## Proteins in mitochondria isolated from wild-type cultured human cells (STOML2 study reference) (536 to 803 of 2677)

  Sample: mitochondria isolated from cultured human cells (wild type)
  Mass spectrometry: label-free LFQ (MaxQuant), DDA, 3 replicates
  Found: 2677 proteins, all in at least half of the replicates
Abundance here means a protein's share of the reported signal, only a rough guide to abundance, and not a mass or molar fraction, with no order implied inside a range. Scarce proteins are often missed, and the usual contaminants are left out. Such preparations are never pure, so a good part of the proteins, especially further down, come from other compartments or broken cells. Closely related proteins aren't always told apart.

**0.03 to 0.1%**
Fatty acid CoA ligase Acsl3 (ACSL3) [O95573]: annotated in: mitochondrion and peroxisome; ATP synthase F(0) complex subunit e, mitochondrial (ATP5ME) [P56385]: annotated in: mitochondrion; CD81 antigen (CD81) [P60033]: annotated in: cell membrane and basolateral cell membrane; Probable ATP-dependent RNA helicase DDX5 (DDX5) [P17844]: annotated in: nucleus and nucleolus; Desmoglein-2 (DSG2) [Q14126]: annotated in: cell membrane and cell junction; Rab GDP dissociation inhibitor beta (GDI2) [P50395]: annotated in: cytoplasm and membrane; Elongation factor G, mitochondrial (GFM1) [Q96RP9]: annotated in: mitochondrion; Gamma-glutamyl hydrolase (GGH) [Q92820]: annotated in: secreted and extracellular space; General transcription factor II-I (GTF2I) [P78347]: annotated in: cytoplasm and nucleus; Histone H2A.V (H2AZ2/H2AZ1) [Q71UI9]: annotated in: nucleus and chromosome; Methionine--tRNA ligase, cytoplasmic (MARS1) [P56192]: annotated in: cytoplasm and cytosol; Methylmalonyl-CoA mutase, mitochondrial (MMUT) [P22033]: annotated in: mitochondrion and cytoplasm; Small ribosomal subunit protein bS6m (MRPS6) [P82932]: annotated in: mitochondrion; Protein LYRIC (MTDH) [Q86UE4]: annotated in: endoplasmic reticulum and nucleus; Cysteine desulfurase (NFS1) [Q9Y697]: annotated in: mitochondrion and cytoplasm; Plakophilin-2 (PKP2) [Q99959]: annotated in: nucleus and cell junction; Ras-related protein Rab-2A (RAB2A) [P61019]: annotated in: endoplasmic reticulum and melanosome; Receptor expression-enhancing protein 5 (REEP5) [Q00765]: annotated in: endoplasmic reticulum and sarcoplasmic reticulum membrane; Small ribosomal subunit protein uS13 (RPS18) [P62269]: annotated in: cytoplasm; Vesicle-trafficking protein SEC22b (SEC22B) [O75396]: annotated in: endoplasmic reticulum and Golgi; Thioredoxin-related transmembrane protein 1 (TMX1) [Q9H3N1]: annotated in: endoplasmic reticulum and mitochondrion; Ubiquitin carboxyl-terminal hydrolase isozyme L1 (UCHL1) [P09936]: annotated in: cytoplasm and endoplasmic reticulum; Vesicle-associated membrane protein-associated protein B/C (VAPB) [O95292]: annotated in: endoplasmic reticulum; von Willebrand factor A domain-containing protein 8 (VWA8) [A3KMH1]: annotated in: mitochondrion and peroxisome; Tyrosine--tRNA ligase, cytoplasmic (YARS1) [P54577]: annotated in: cytoplasm and nucleus.

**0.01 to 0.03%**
ATP-binding cassette sub-family B member 10, mitochondrial (ABCB10) [Q9NRK6]: annotated in: mitochondrion; ATP-binding cassette sub-family D member 3 (ABCD3) [P28288]: annotated in: peroxisome; Palmitoyl-protein thioesterase ABHD10, mitochondrial (ABHD10) [Q9NUJ1]: annotated in: mitochondrion; Acetyl-coenzyme A synthetase 2-like, mitochondrial (ACSS1) [Q9NUB1]: annotated in: mitochondrion; Alpha-actinin-1 (ACTN1) [P12814]: annotated in: cytoplasm and cytoskeleton; Afadin (AFDN) [P55196]: annotated in: cell junction and adherens junction; A-kinase anchor protein 1, mitochondrial (AKAP1) [Q92667]: annotated in: mitochondrion; CD166 antigen (ALCAM) [Q13740]: annotated in: cell membrane and cell projection; Aldehyde dehydrogenase family 3 member A2 (ALDH3A2) [P51648]: annotated in: microsome membrane and endoplasmic reticulum; Delta-1-pyrroline-5-carboxylate dehydrogenase, mitochondrial (ALDH4A1) [P30038]: annotated in: mitochondrion; 4-trimethylaminobutyraldehyde dehydrogenase (ALDH9A1) [P49189]: annotated in: cytoplasm and cytosol; AP-2 complex subunit mu (AP2M1) [Q96CW1]: annotated in: cell membrane and membrane; DNA repair nuclease/redox regulator APEX1 (APEX1) [P27695]: annotated in: nucleus and nucleolus; Adipocyte plasma membrane-associated protein (APMAP) [Q9HDC9]: annotated in: membrane; ADP-ribosylation factor 3 (ARF3/ARF1) [P61204]: annotated in: Golgi and cytoplasm; Arginase-2, mitochondrial (ARG2) [P78540]: annotated in: mitochondrion; Sodium/potassium-transporting ATPase subunit beta-1 (ATP1B1) [P05026]: annotated in: cell membrane and apical cell membrane.
ATP synthase mitochondrial F1 complex assembly factor 1 (ATPAF1) [Q5TC12]: annotated in: mitochondrion; Mitochondrial chaperone BCS1 (BCS1L) [Q9Y276]: annotated in: mitochondrion; Serine hydrolase BPHL (BPHL) [Q86WA6]: annotated in: mitochondrion; Peripheral plasma membrane protein CASK (CASK) [O14936]: annotated in: nucleus and cytoplasm; CD9 antigen (CD9) [P21926]: annotated in: cell membrane and membrane; Cadherin-2 (CDH2) [P19022]: annotated in: cell membrane and sarcolemma; Cyclin-dependent kinase 1 (CDK1) [P06493]: annotated in: nucleus and cytoplasm; Coiled-coil-helix-coiled-coil-helix domain-containing protein 2 (CHCHD2/CHCHD2P9) [Q9Y6H1]: annotated in: nucleus and mitochondrion; Chromodomain-helicase-DNA-binding protein 4 (CHD4) [Q14839]: annotated in: nucleus and cytoplasm; Cytochrome c oxidase assembly factor 7 (COA7) [Q96BR5]: annotated in: mitochondrion; NADH-cytochrome b5 reductase 1 (CYB5R1) [Q9UHQ9]: annotated in: membrane; Drebrin (DBN1) [Q16643]: annotated in: cytoplasm and cell projection; Lipoamide acyltransferase component of branched-chain alpha-keto acid dehydrogenase complex, mitochondrial (DBT) [P11182]: annotated in: mitochondrion; L-xylulose reductase (DCXR) [Q7Z4W1]: annotated in: membrane; 2-oxoadipate dehydrogenase complex component E1 (DHTKD1) [Q96HY7]: annotated in: mitochondrion; Disks large homolog 1 (DLG1) [Q12959]: annotated in: cell membrane and basolateral cell membrane; DnaJ homolog subfamily C member 11 (DNAJC11) [Q9NVH1]: annotated in: mitochondrion.
Dynamin-2 (DNM2) [P50570]: annotated in: cytoplasm and cytoskeleton; Eukaryotic translation initiation factor 3 subunit A (EIF3A) [Q14152]: annotated in: cytoplasm; Eukaryotic translation initiation factor 4 gamma 1 (EIF4G1) [Q04637]: annotated in: cytoplasm and nucleus; ELAV-like protein 1 (ELAVL1) [Q15717]: annotated in: cytoplasm and nucleus; ER membrane protein complex subunit 1 (EMC1) [Q8N766]: annotated in: endoplasmic reticulum; Erlin-2 (ERLIN2) [O94905]: annotated in: endoplasmic reticulum; ERO1-like protein alpha (ERO1A) [Q96HE7]: annotated in: endoplasmic reticulum and Golgi; Endoplasmic reticulum resident protein 29 (ERP29) [P30040]: annotated in: endoplasmic reticulum and melanosome; Endoplasmic reticulum resident protein 44 (ERP44) [Q9BS26]: annotated in: endoplasmic reticulum; Extended synaptotagmin-2 (ESYT2) [A0FGR8]: annotated in: cell membrane and endoplasmic reticulum; Electron transfer flavoprotein-ubiquinone oxidoreductase, mitochondrial (ETFDH) [Q16134]: annotated in: mitochondrion; Exonuclease 3'-5' domain-containing protein 2 (EXD2) [Q9NVH0]: annotated in: mitochondrion and nucleus; FAS-associated factor 2 (FAF2) [Q96CS3]: annotated in: cytoplasm and lipid droplet; NADPH:adrenodoxin oxidoreductase, mitochondrial (FDXR) [P22570]: annotated in: mitochondrion; Peptidyl-prolyl cis-trans isomerase FKBP3 (FKBP3) [Q00688]: annotated in: nucleus; Peptidyl-prolyl cis-trans isomerase FKBP4 (FKBP4) [Q02790]: annotated in: cytoplasm and cytosol; Protein FMC1 homolog (FMC1/LUC7L2) [Q96HJ9]: annotated in: mitochondrion.
Far upstream element-binding protein 1 (FUBP1) [Q96AE4]: annotated in: nucleus; RNA-binding protein FUS (FUS) [P35637]: annotated in: nucleus; Frataxin, mitochondrial (FXN) [Q16595]: annotated in: mitochondrion and cytoplasm; Ras GTPase-activating protein-binding protein 1 (G3BP1) [Q13283]: annotated in: cytoplasm and cytosol; Lysosomal alpha-glucosidase (GAA) [P10253]: annotated in: lysosome; Polypeptide N-acetylgalactosaminyltransferase 2 (GALNT2) [Q10471]: annotated in: Golgi and secreted; Glutaryl-CoA dehydrogenase, mitochondrial (GCDH) [Q92947]: annotated in: mitochondrion; Lactoylglutathione lyase (GLO1) [Q04760]; Glutaredoxin-related protein 5, mitochondrial (GLRX5) [Q86SX6]: annotated in: mitochondrion; Guanine nucleotide-binding protein G(s) subunit alpha isoforms short (GNAS) [P63092]: annotated in: cell membrane; Guanine nucleotide-binding protein G(I)/G(S)/G(T) subunit beta-2 (GNB2) [P62879]: annotated in: cytoplasm and perinuclear region; N-acetylglucosamine-6-sulfatase (GNS) [P15586]: annotated in: lysosome; Histone H1.10 (H1-10) [Q92522]: annotated in: nucleus and chromosome; Holocytochrome c-type synthase (HCCS) [P53701]: annotated in: mitochondrion and membrane; Beta-hexosaminidase subunit alpha (HEXA) [P06865]: annotated in: lysosome; 3-hydroxyisobutyrate dehydrogenase, mitochondrial (HIBADH) [P31937]: annotated in: mitochondrion; Signal peptide peptidase (HM13) [Q8TCT9]: annotated in: endoplasmic reticulum and membrane.
High mobility group protein B3 (HMGB3) [O15347]: annotated in: nucleus and chromosome; Heterogeneous nuclear ribonucleoprotein D-like (HNRNPDL) [O14979]: annotated in: nucleus and cytoplasm; Heterogeneous nuclear ribonucleoprotein F (HNRNPF) [P52597]: annotated in: nucleus and nucleoplasm; Hydroxysteroid dehydrogenase-like protein 2 (HSDL2) [Q6YN16]: annotated in: peroxisome and mitochondrion; Isoleucine--tRNA ligase, cytoplasmic (IARS1) [P41252]: annotated in: cytoplasm and cytosol; Insulin-like growth factor 2 mRNA-binding protein 1 (IGF2BP1) [Q9NZI8]: annotated in: nucleus and cytoplasm; Inhibitor of nuclear factor kappa-B kinase-interacting protein (IKBIP) [Q70UQ0]: annotated in: endoplasmic reticulum; Ras GTPase-activating-like protein IQGAP2 (IQGAP2) [Q13576]; Inositol 1,4,5-trisphosphate-gated calcium channel ITPR3 (ITPR3) [Q14573]: annotated in: endoplasmic reticulum and cytoplasmic vesicle; KH domain-containing, RNA-binding, signal transduction-associated protein 1 (KHDRBS1) [Q07666]: annotated in: nucleus and cytoplasm; Kinesin-like protein KIF23 (KIF23) [Q02241]: annotated in: nucleus and cytoplasm; Keratin, type I cytoskeletal 18 (KRT18) [P05783]: annotated in: nucleus and cytoplasm; Keratin, type I cytoskeletal 19 (KRT19) [P08727]; Leucine--tRNA ligase, mitochondrial (LARS2) [Q15031]: annotated in: mitochondrion; Lethal(2) giant larvae protein homolog 1 (LLGL1) [Q15334]: annotated in: early endosome membrane and Golgi; Lamin-B2 (LMNB2) [Q03252]: annotated in: nucleus; Microtubule-actin cross-linking factor 1, isoforms 1/2/3/4/5 (MACF1) [Q9UPN3]: annotated in: cytoplasm and cytoskeleton.
Mesencephalic astrocyte-derived neurotrophic factor (MANF) [P55145]: annotated in: secreted and endoplasmic reticulum; Malonyl-CoA-acyl carrier protein transacylase, mitochondrial (MCAT) [Q8IVS2]: annotated in: mitochondrion; Protein MIX23 (MIX23) [Q4VC31]; Mannosyl-oligosaccharide glucosidase (MOGS) [Q13724]: annotated in: endoplasmic reticulum; 3-mercaptopyruvate sulfurtransferase (MPST) [P25325]: annotated in: cytoplasm and mitochondrion; rRNA methyltransferase 3, mitochondrial (MRM3) [Q9HC36]: annotated in: mitochondrion; Large ribosomal subunit protein uL10m (MRPL10) [Q7Z7H8]: annotated in: mitochondrion; Large ribosomal subunit protein uL11m (MRPL11) [Q9Y3B7]: annotated in: mitochondrion; Large ribosomal subunit protein uL13m (MRPL13) [Q9BYD1]: annotated in: mitochondrion; Large ribosomal subunit protein uL15m (MRPL15) [Q9P015]: annotated in: mitochondrion; Large ribosomal subunit protein uL16m (MRPL16) [Q9NX20]: annotated in: mitochondrion; Large ribosomal subunit protein bL17m (MRPL17) [Q9NRX2]: annotated in: mitochondrion; Large ribosomal subunit protein mL38 (MRPL38) [Q96DV4]: annotated in: mitochondrion; Large ribosomal subunit protein mL39 (MRPL39) [Q9NYK5]: annotated in: mitochondrion; Large ribosomal subunit protein mL43 (MRPL43) [Q8N983]: annotated in: mitochondrion; Large ribosomal subunit protein mL45 (MRPL45) [Q9BRJ2]: annotated in: mitochondrion; Large ribosomal subunit protein mL49 (MRPL49) [Q13405]: annotated in: mitochondrion.
Large ribosomal subunit protein mL62 (MRPL58) [Q14197]: annotated in: mitochondrion; Large ribosomal subunit protein bL9m (MRPL9) [Q9BYD2]: annotated in: mitochondrion; Small ribosomal subunit protein uS10m (MRPS10) [P82664]: annotated in: mitochondrion; Small ribosomal subunit protein bS16m (MRPS16) [Q9Y3D3]: annotated in: mitochondrion; Large ribosomal subunit protein mL66 (MRPS18A) [Q9NVS2]: annotated in: mitochondrion; Small ribosomal subunit protein uS2m (MRPS2) [Q9Y399]: annotated in: mitochondrion; Large ribosomal subunit protein mL65 (MRPS30) [Q9NP92]: annotated in: mitochondrion; Small ribosomal subunit protein mS34 (MRPS34) [P82930]: annotated in: mitochondrion; Small ribosomal subunit protein mS35 (MRPS35) [P82673]: annotated in: mitochondrion; Small ribosomal subunit protein uS5m (MRPS5) [P82675]: annotated in: mitochondrion; ATP synthase F(0) complex subunit 8 (MT-ATP8) [P03928]: annotated in: mitochondrion; Cytochrome c oxidase subunit 1 (MT-CO1) [P00395]: annotated in: mitochondrion; Mitochondrial amidoxime-reducing component 1 (MTARC1) [Q5VT66]: annotated in: mitochondrion and membrane; Unconventional myosin-Ib (MYO1B) [O43795]; Unconventional myosin-Id (MYO1D) [O94832]: annotated in: cytoplasm and perikaryon; NAD kinase 2, mitochondrial (NADK2) [Q4G0N4]: annotated in: mitochondrion; Nicotinamide phosphoribosyltransferase (NAMPT) [P43490]: annotated in: nucleus and cytoplasm.
Nucleosome assembly protein 1-like 1 (NAP1L1) [P55209]: annotated in: nucleus and melanosome; Neural cell adhesion molecule 1 (NCAM1) [P13591]: annotated in: cell membrane and secreted; Protein NDRG1 (NDRG1) [Q92597]: annotated in: cytoplasm and cytosol; NADH dehydrogenase [ubiquinone] 1 alpha subcomplex subunit 12 (NDUFA12) [Q9UI09]: annotated in: mitochondrion; NADH dehydrogenase [ubiquinone] 1 alpha subcomplex subunit 7 (NDUFA7) [O95182]: annotated in: mitochondrion; NADH dehydrogenase [ubiquinone] 1 alpha subcomplex assembly factor 4 (NDUFAF4) [Q9P032]: annotated in: mitochondrion and membrane; NADH dehydrogenase [ubiquinone] 1 beta subcomplex subunit 10 (NDUFB10) [O96000]: annotated in: mitochondrion; NADH dehydrogenase [ubiquinone] 1 beta subcomplex subunit 9 (NDUFB9) [Q9Y6M9]: annotated in: mitochondrion; NADH dehydrogenase [ubiquinone] 1 subunit C2 (NDUFC2) [O95298]: annotated in: mitochondrion; NADH dehydrogenase [ubiquinone] iron-sulfur protein 7, mitochondrial (NDUFS7) [O75251]: annotated in: mitochondrion; NADH dehydrogenase [ubiquinone] iron-sulfur protein 8, mitochondrial (NDUFS8) [O00217]: annotated in: mitochondrion; NADH dehydrogenase [ubiquinone] flavoprotein 2, mitochondrial (NDUFV2) [P19404]: annotated in: mitochondrion; Protein NipSnap homolog 3A (NIPSNAP3A) [Q9UFN0]: annotated in: cytoplasm and cytosol; BOS complex subunit NOMO1 (NOMO1/NOMO2/NOMO3) [Q15155]: annotated in: endoplasmic reticulum; NPC intracellular cholesterol transporter 2 (NPC2) [P61916]: annotated in: secreted and endoplasmic reticulum; 5'-nucleotidase domain-containing protein 2 (NT5DC2) [Q9H857]: annotated in: cytoplasm; Nuclear migration protein nudC (NUDC) [Q9Y266]: annotated in: cytoplasm and cytoskeleton.
Nuclear pore complex protein Nup155 (NUP155) [O75694]: annotated in: nucleus and nuclear pore complex; Nuclear pore complex protein Nup205 (NUP205) [Q92621]: annotated in: nucleus and nuclear pore complex; Nuclear pore complex protein Nup93 (NUP93) [Q8N1F7]: annotated in: nucleus and nuclear pore complex; OCIA domain-containing protein 2 (OCIAD2) [Q56VL3]: annotated in: endosome and mitochondrion; Oxysterol-binding protein-related protein 8 (OSBPL8) [Q9BZF1]: annotated in: endoplasmic reticulum and nucleus; Prolyl 4-hydroxylase subunit alpha-1 (P4HA1) [P13674]: annotated in: endoplasmic reticulum; Protein PALS2 (PALS2) [Q9NZW5]: annotated in: membrane; Pyruvate carboxylase, mitochondrial (PC) [P11498]: annotated in: mitochondrion; Phosphoenolpyruvate carboxykinase [GTP], mitochondrial (PCK2) [Q16822]: annotated in: mitochondrion; Programmed cell death 6-interacting protein (PDCD6IP) [Q8WUM4]: annotated in: cytoplasm and cytosol; Phosphatidylethanolamine-binding protein 1 (PEBP1) [P30086]: annotated in: cytoplasm; Phosphoglycerate mutase 1 (PGAM1) [P18669]; Membrane-associated progesterone receptor component 2 (PGRMC2) [O15173]: annotated in: membrane and nucleus; Serine/threonine-protein kinase N2 (PKN2) [Q16513]: annotated in: cytoplasm and nucleus; 5'-3' exonuclease PLD3 (PLD3) [Q8IV08]: annotated in: endoplasmic reticulum and lysosome; Procollagen-lysine,2-oxoglutarate 5-dioxygenase 1 (PLOD1) [Q02809]: annotated in: rough endoplasmic reticulum membrane; Plexin-B2 (PLXNB2) [O15031]: annotated in: cell membrane.
NADPH--cytochrome P450 reductase (POR) [P16435]: annotated in: endoplasmic reticulum; Inorganic pyrophosphatase (PPA1) [Q15181]: annotated in: cytoplasm; Peroxiredoxin-2 (PRDX2) [P32119]: annotated in: cytoplasm; Peroxiredoxin-6 (PRDX6) [P30041]: annotated in: cytoplasm and lysosome; Pre-mRNA-processing-splicing factor 8 (PRPF8) [Q6P2Q9]: annotated in: nucleus; PC4 and SFRS1-interacting protein (PSIP1) [O75475]: annotated in: nucleus; Prostaglandin E synthase 2 (PTGES2) [Q9H7Z7]: annotated in: Golgi and cytoplasm; Prostaglandin F2 receptor negative regulator (PTGFRN) [Q9P2B2]: annotated in: endoplasmic reticulum and Golgi; Tyrosine-protein phosphatase non-receptor type 1 (PTPN1) [P18031]: annotated in: endoplasmic reticulum; Pyrroline-5-carboxylate reductase 1, mitochondrial (PYCR1) [P32322]: annotated in: mitochondrion; Ras-related protein Rab-35 (RAB35) [Q15286]: annotated in: cell membrane and membrane; Ras-related protein Rab-6A (RAB6A) [P20340]: annotated in: Golgi and cytoplasmic vesicle; DNA repair protein RAD50 (RAD50) [Q92878]: annotated in: nucleus and chromosome; Ran GTPase-activating protein 1 (RANGAP1) [P46060]: annotated in: cytoplasm and nucleus; Histone-binding protein RBBP7 (RBBP7) [Q16576]: annotated in: nucleus; Reticulocalbin-2 (RCN2) [Q14257]: annotated in: endoplasmic reticulum; Protein RER1 (RER1) [O15258]: annotated in: Golgi.
Mitochondrial Rho GTPase 1 (RHOT1) [Q8IXI2]: annotated in: mitochondrion; Mitochondrial Rho GTPase 2 (RHOT2) [Q8IXI1]: annotated in: mitochondrion; Regulator of microtubule dynamics protein 3 (RMDN3) [Q96TC7]: annotated in: mitochondrion and cytoplasm; Large ribosomal subunit protein uL16 (RPL10) [P27635]: annotated in: cytoplasm; Large ribosomal subunit protein uL5 (RPL11) [P62913]: annotated in: nucleus and nucleolus; Large ribosomal subunit protein eL13 (RPL13) [P26373]: annotated in: cytoplasm; Large ribosomal subunit protein eL14 (RPL14) [P50914]: annotated in: cytoplasm; Large ribosomal subunit protein eL19 (RPL19) [P84098]: annotated in: cytoplasm; Large ribosomal subunit protein eL22 (RPL22) [P35268]: annotated in: cytoplasm; Large ribosomal subunit protein eL24 (RPL24) [P83731]: annotated in: cytoplasm; Large ribosomal subunit protein uL24 (RPL26/RPL26L1) [P61254]: annotated in: cytoplasm; Large ribosomal subunit protein eL29 (RPL29) [P47914]: annotated in: cytoplasm; Large ribosomal subunit protein eL31 (RPL31) [P62899]: annotated in: cytoplasm; Small ribosomal subunit protein eS10 (RPS10/RPS10P5) [P46783]: annotated in: cytoplasm and nucleus; Small ribosomal subunit protein eS19 (RPS19) [P39019]: annotated in: cytoplasm and nucleus; Small ribosomal subunit protein eS25 (RPS25) [P62851]: annotated in: cytoplasm; Small ribosomal subunit protein eS27 (RPS27) [P42677]: annotated in: cytoplasm and nucleus.
Small ribosomal subunit protein eS6 (RPS6) [P62753]: annotated in: cytoplasm and nucleus; Small ribosomal subunit protein eS7 (RPS7) [P62081]: annotated in: cytoplasm and cytoskeleton; Small ribosomal subunit protein eS8 (RPS8) [P62241]: annotated in: cytoplasm and membrane; Reticulon-3 (RTN3) [O95197]: annotated in: endoplasmic reticulum and Golgi; Phosphatidylinositol-3-phosphatase SAC1 (SACM1L) [Q9NTJ5]: annotated in: endoplasmic reticulum and Golgi; Secretory carrier-associated membrane protein 3 (SCAMP3) [O14828]: annotated in: membrane; Scavenger receptor class B member 1 (SCARB1) [Q8WTV0]: annotated in: cell membrane and membrane; Succinate dehydrogenase cytochrome b560 subunit, mitochondrial (SDHC) [Q99643]: annotated in: mitochondrion; Protein transport protein Sec61 subunit alpha isoform 1 (SEC61A1) [P61619]: annotated in: endoplasmic reticulum; Septin-2 (SEPTIN2) [Q15019]: annotated in: cytoplasm and cytoskeleton; Septin-7 (SEPTIN7) [Q16181]: annotated in: cytoplasm and chromosome; Splicing factor 3A subunit 1 (SF3A1) [Q15459]: annotated in: nucleus; Splicing factor 3B subunit 1 (SF3B1) [O75533]: annotated in: nucleus; Sideroflexin-3 (SFXN3) [Q9BWM7]: annotated in: mitochondrion; Sideroflexin-4 (SFXN4) [Q6P4A7]: annotated in: mitochondrion; Sodium bicarbonate cotransporter 3 (SLC4A7) [Q9Y6M7]: annotated in: basolateral cell membrane and apical cell membrane; Structural maintenance of chromosomes protein 3 (SMC3) [Q9UQE7]: annotated in: nucleus and chromosome.
Synaptosomal-associated protein 23 (SNAP23) [O00161]: annotated in: cell membrane and synapse; U5 small nuclear ribonucleoprotein 200 kDa helicase (SNRNP200) [O75643]: annotated in: nucleus; Spectrin beta chain, non-erythrocytic 2 (SPTBN2) [O15020]: annotated in: cytoplasm and cytoskeleton; Signal recognition particle receptor subunit alpha (SRPRA) [P08240]: annotated in: endoplasmic reticulum; Signal recognition particle receptor subunit beta (SRPRB) [Q9Y5M8]: annotated in: endoplasmic reticulum; Serine/arginine-rich splicing factor 1 (SRSF1) [Q07955]: annotated in: cytoplasm and nucleus; Serine/arginine-rich splicing factor 9 (SRSF9) [Q13242]: annotated in: nucleus; Translocon-associated protein subunit alpha (SSR1) [P43307]: annotated in: endoplasmic reticulum; Translocon-associated protein subunit delta (SSR4) [P51571]: annotated in: endoplasmic reticulum; Stress-induced-phosphoprotein 1 (STIP1) [P31948]: annotated in: cytoplasm and nucleus; Syntaxin-7 (STX7) [O15400]: annotated in: early endosome membrane; Activated RNA polymerase II transcriptional coactivator p15 (SUB1) [P53999]: annotated in: nucleus; Transferrin receptor protein 1 (TFRC) [P02786]: annotated in: cell membrane and melanosome; Mitochondrial import inner membrane translocase subunit Tim10 (TIMM10) [P62072]: annotated in: mitochondrion; Mitochondrial import inner membrane translocase subunit Tim8 A (TIMM8A) [O60220]: annotated in: mitochondrion; Mitochondrial import inner membrane translocase subunit Tim8 B (TIMM8B) [Q9Y5J9]: annotated in: mitochondrion; Complex I assembly factor TIMMDC1, mitochondrial (TIMMDC1) [Q9NPL8]: annotated in: mitochondrion.
Transketolase (TKT) [P29401]; Transmembrane 9 superfamily member 3 (TM9SF3) [Q9HD45]: annotated in: membrane; Transmembrane protein 43 (TMEM43) [Q9BTV4]: annotated in: endoplasmic reticulum and nucleus; Mitochondrial import receptor subunit TOM5 homolog (TOMM5) [Q8N4H5]: annotated in: mitochondrion; Torsin-1A-interacting protein 2 (TOR1AIP2) [Q8NFQ8]: annotated in: endoplasmic reticulum and nucleus; Transcription intermediary factor 1-beta (TRIM28) [Q13263]: annotated in: nucleus; Tetratricopeptide repeat protein 19, mitochondrial (TTC19) [Q6DKK2]: annotated in: mitochondrion; Thioredoxin (TXN) [P10599]: annotated in: nucleus and cytoplasm; Thioredoxin, mitochondrial (TXN2) [Q99757]: annotated in: mitochondrion; Thioredoxin reductase 2, mitochondrial (TXNRD2) [Q9NNW7]: annotated in: mitochondrion; Splicing factor U2AF 65 kDa subunit (U2AF2) [P26368]: annotated in: nucleus; Ubiquitin-like modifier-activating enzyme 1 (UBA1) [P22314]: annotated in: cytoplasm and mitochondrion; Ubiquitin-conjugating enzyme E2 N (UBE2N/UBE2NL) [P61088]: annotated in: nucleus and cytoplasm; E3 UFM1-protein ligase 1 (UFL1) [O94874]: annotated in: endoplasmic reticulum and cytoplasm; Valine--tRNA ligase, mitochondrial (VARS2) [Q5ST30]: annotated in: mitochondrion; Serine/threonine-protein kinase VRK1 (VRK1) [Q99986]: annotated in: nucleus and cytoplasm; Exportin-1 (XPO1) [O14980]: annotated in: cytoplasm and nucleus.
X-ray repair cross-complementing protein 5 (XRCC5) [P13010]: annotated in: nucleus and nucleolus; Tyrosine-protein kinase Yes (YES1) [P07947]: annotated in: cell membrane and cytoplasm; 14-3-3 protein beta/alpha (YWHAB) [P31946]: annotated in: cytoplasm and melanosome; 14-3-3 protein theta (YWHAQ) [P27348]: annotated in: cytoplasm; CAAX prenyl protease 1 homolog (ZMPSTE24) [O75844]: annotated in: endoplasmic reticulum and nucleus.